**Proteome changes in mouse embryonic stem cells after 24 h of ZFP143 degradation**

Mouse E14 embryonic stem cells with an FKBP degron knocked into both copies of the Zfp143 gene were treated for 24 hours with 500 nM dTAG-V1 and compared with DMSO-treated cells of the same line. dTAG-V1 recruits the VHL ubiquitin ligase to the tagged protein and causes its rapid destruction. ZFP143 is a zinc-finger transcription factor that binds promoters, including those of many nuclear genes encoding mitochondrial proteins. Contrary to earlier reports, the study found that it is not needed for chromatin looping.

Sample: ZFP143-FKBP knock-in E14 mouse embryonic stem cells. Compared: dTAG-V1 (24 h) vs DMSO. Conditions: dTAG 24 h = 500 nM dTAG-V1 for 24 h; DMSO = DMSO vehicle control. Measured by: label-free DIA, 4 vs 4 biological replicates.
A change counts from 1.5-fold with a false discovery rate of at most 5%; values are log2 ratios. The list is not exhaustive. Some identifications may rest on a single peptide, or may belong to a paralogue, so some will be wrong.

Of 6077 proteins compared, 5 were higher and 83 lower in “dTAG 24 h” than in “DMSO”.

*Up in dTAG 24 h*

| symbol | protein name | log2 fold change |
| --- | --- | --- |
| Ubxn8 | UBX domain-containing protein 8 | +3.3 |
| Sil1 | Nucleotide exchange factor SIL1 | +1.6 |
| Trmt10a | tRNA methyltransferase 10 homolog A | +1.5 |
| Spp1 | Osteopontin | +0.9 |
| Nusap1 | Nucleolar and spindle-associated protein 1 | +0.6 |

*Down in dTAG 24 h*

| gene | protein name | log2 fold change |
| --- | --- | --- |
| Custos | Protein CUSTOS | -2.0 |
| Tmub1 | Transmembrane and ubiquitin-like domain-containing protein 1 | -1.9 |
| Poglut2 | Protein O-glucosyltransferase 2 | -1.8 |
| Zcchc3 | Zinc finger CCHC domain-containing protein 3 | -1.7 |
| Snapin | SNARE-associated protein Snapin | -1.6 |
| Chchd1 | Small ribosomal subunit protein mS37 | -1.6 |
| Smarcal1 | SWI/SNF-related matrix-associated actin-dependent regulator of chromatin subfamily A-like protein 1 | -1.6 |
| Ctu1 | Cytoplasmic tRNA 2-thiolation protein 1 | -1.5 |
| Trub1 | Pseudouridylate synthase TRUB1 | -1.5 |
| Bola1 | BolA-like protein 1 | -1.5 |
| Fam185a | Protein FAM185A | -1.4 |
| Timm8b | Mitochondrial import inner membrane translocase subunit Tim8 B | -1.4 |
| Cpox | Oxygen-dependent coproporphyrinogen-III oxidase, mitochondrial | -1.4 |
| Ric8a | Chaperone Ric-8A | -1.4 |
| Bin2 | Bridging integrator 2 | -1.4 |
| Clpb | Mitochondrial disaggregase | -1.3 |
| Unk | RING finger protein unkempt homolog | -1.2 |
| Hmg20a | High mobility group protein 20A | -1.2 |
| Acad8 | Isobutyryl-CoA dehydrogenase, mitochondrial | -1.2 |
| Chrac1 | Chromatin accessibility complex protein 1 | -1.1 |
| Ubr2 | E3 ubiquitin-protein ligase UBR2 | -1.1 |
| Rexo2 | Oligoribonuclease, mitochondrial | -1.1 |
| Mrps14 | Small ribosomal subunit protein uS14m | -1.1 |
| Timm13 | Mitochondrial import inner membrane translocase subunit Tim13 | -1.1 |
| Scrib | Protein scribble homolog | -1.1 |
| Mrpl11 | Large ribosomal subunit protein uL11m | -1.0 |
| Htra2 | Serine protease HTRA2, mitochondrial | -1.0 |
| Lmnb2 | Lamin-B2 | -1.0 |
| Fto | Alpha-ketoglutarate-dependent dioxygenase FTO | -1.0 |
| Coa3 | Cytochrome c oxidase assembly factor 3 homolog, mitochondrial | -1.0 |
| Gpd1l | Glycerol-3-phosphate dehydrogenase 1-like protein | -1.0 |
| Znf568 | Zinc finger protein 568 | -1.0 |
| Rpp40 | Ribonuclease P protein subunit p40 | -1.0 |
| Mrpl24 | Large ribosomal subunit protein uL24m | -1.0 |
| Mrps17 | Small ribosomal subunit protein uS17m | -1.0 |
| Irf2bp1 | Interferon regulatory factor 2-binding protein 1 | -1.0 |
| Smap | Small acidic protein | -1.0 |
| Nek7 | Serine/threonine-protein kinase Nek7 | -0.9 |
| Mrps11 | Small ribosomal subunit protein uS11m | -0.9 |
| Ccdc77 | Coiled-coil domain-containing protein 77 | -0.9 |
| Ubqln1 | Ubiquilin-1 | -0.9 |
| Mrps16 | Small ribosomal subunit protein bS16m | -0.9 |
| Ccdc22 | Coiled-coil domain-containing protein 22 | -0.9 |
| Marchf5 | E3 ubiquitin-protein ligase MARCHF5 | -0.9 |
| Mrps34 | Small ribosomal subunit protein mS34 | -0.9 |
| Rpp30 | Ribonuclease P protein subunit p30 | -0.9 |
| Wrnip1 | ATPase WRNIP1 | -0.9 |
| Hsph1 | Heat shock protein 105 kDa | -0.9 |
| Fcsk | L-fucose kinase | -0.9 |
| Npl | N-acetylneuraminate lyase | -0.8 |
| Rnaseh2b | Ribonuclease H2 subunit B | -0.8 |
| Mrps21 | Small ribosomal subunit protein bS21m | -0.8 |
| Nutf2 | Nuclear transport factor 2 | -0.8 |
| Aplf | Aprataxin and PNK-like factor | -0.8 |
| Mrps22 | Small ribosomal subunit protein mS22 | -0.8 |
| Mrpl28 | Large ribosomal subunit protein bL28m | -0.8 |
| Mrps18b | Small ribosomal subunit protein mS40 | -0.8 |
| Mrps6 | Small ribosomal subunit protein bS6m | -0.8 |
| Noa1 | Nitric oxide-associated protein 1 | -0.8 |
| Riox1 | Ribosomal oxygenase 1 | -0.8 |
| Adat1 | tRNA-specific adenosine deaminase 1 | -0.8 |
| Srprb | Signal recognition particle receptor subunit beta | -0.8 |
| Rangap1 | Ran GTPase-activating protein 1 | -0.8 |
| Srsf9 | Serine/arginine-rich splicing factor 9 | -0.7 |
| Abraxas2 | BRISC complex subunit Abraxas 2 | -0.7 |
| Hgh1 | Protein HGH1 homolog | -0.7 |
| Thyn1 | Thymocyte nuclear protein 1 | -0.7 |
| Mrps5 | Small ribosomal subunit protein uS5m | -0.7 |
| Adat3 | Probable inactive tRNA-specific adenosine deaminase-like protein 3 | -0.7 |
| Mrpl35 | Large ribosomal subunit protein bL35m | -0.7 |
| Gemin6 | Gem-associated protein 6 | -0.7 |
| Clint1 | Clathrin interactor 1 | -0.7 |
| Rnaseh2a | Ribonuclease H2 subunit A | -0.7 |
| Gmppa | Mannose-1-phosphate guanylyltransferase regulatory subunit alpha | -0.7 |
| Znf280d | Zinc finger protein 280D | -0.7 |
| Lta4h | Leukotriene A-4 hydrolase | -0.7 |
| Klf2 | Krueppel-like factor 2 | -0.6 |
| Ado | 2-aminoethanethiol dioxygenase | -0.6 |
| Ccdc93 | Coiled-coil domain-containing protein 93 | -0.6 |
| Mrpl51 | Large ribosomal subunit protein mL51 | -0.6 |
| Mrpl58 | Large ribosomal subunit protein mL62 | -0.6 |
| Pom121 | Nuclear envelope pore membrane protein POM 121 | -0.6 |

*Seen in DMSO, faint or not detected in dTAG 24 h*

| gene | description | replicates detected |
| --- | --- | --- |
| N4bp2l2 | NEDD4-binding protein 2-like 2 | 4/4 |

Far more proteins fall than rise. Among those that fall are subunits of the mitochondrial ribosome (mS37, uS14m, uL11m, bL28m), the inner-membrane import proteins Tim8B and Tim13, and mitochondrial enzymes such as ACAD8, REXO2, HTRA2 and CLPB. Several non-mitochondrial proteins also drop, including CUSTOS, SMARCAL1 and CTU1, which may be other direct targets. Among the few that rise, the ER-associated UBXN8 and the ER chaperone cofactor SIL1 increase most.